**argJ (Arginine biosynthesis bifunctional protein ArgJ) in Streptomyces coelicolor**

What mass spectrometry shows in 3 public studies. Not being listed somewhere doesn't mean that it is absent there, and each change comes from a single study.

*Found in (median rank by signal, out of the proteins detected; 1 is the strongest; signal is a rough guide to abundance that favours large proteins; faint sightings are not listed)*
- cultured cells  rank 920 of 1800 (2 studies, 690 to 1200)

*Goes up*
- Streptomyces coelicolor colonies grown on SFM agar | strain 2H1I vs wild type | 84-fold (n=3)
- Streptomyces coelicolor colonies grown on SFM agar | strain 8H1B vs wild type | 3.1-fold (n=3)
- Streptomyces coelicolor colonies grown on SFM agar | strain 9H1A vs wild type | 86-fold (n=3)
- Streptomyces coelicolor colonies grown on SFM agar | strain 9H1B vs wild type | 2.2-fold (n=3)

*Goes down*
- mycelium of Streptomyces coelicolor M1152 from batch fermentations | 65 h vs 33 h after inoculation (after vs before phosphate depletion) | 1.9-fold (n=3)